== Mus musculus Disintegrin and metalloproteinase domain-containing protein 28 (Adam28) ==

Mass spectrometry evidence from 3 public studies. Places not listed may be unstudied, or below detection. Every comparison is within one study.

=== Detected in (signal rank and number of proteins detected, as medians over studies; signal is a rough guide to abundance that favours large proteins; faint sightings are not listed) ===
- sperm [#370 of 4200 (1 study)]
- E0771 cells [#1100 of 6000 (1 study)]
- epididymal white adipose tissue [#2600 of 4400 (1 study)]